Schizosaccharomyces pombe SPBC1773.17c – Putative 2-hydroxyacid dehydrogenase C1773.17c

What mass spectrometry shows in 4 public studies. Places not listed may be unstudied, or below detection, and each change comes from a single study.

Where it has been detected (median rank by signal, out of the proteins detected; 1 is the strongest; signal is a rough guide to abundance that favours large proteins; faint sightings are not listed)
• cultured cells; no. 1000 of 3000 (2 studies, 930 to 1200)

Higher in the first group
• Schizosaccharomyces pombe whole-cell lysates; phosphate-free medium for 4 h vs before starvation: 1.6×
• Schizosaccharomyces pombe whole-cell lysates; phosphate-free medium for 8 h vs before starvation: 1.6×
• Schizosaccharomyces pombe whole-cell lysates; phosphate-free medium for 12 h vs before starvation: 1.5×
• culture medium of Schizosaccharomyces pombe cells grown in defined synthetic medium for 12 h; phosphate starvation for 12 h vs phosphate-replete medium: 1.8× (n=3)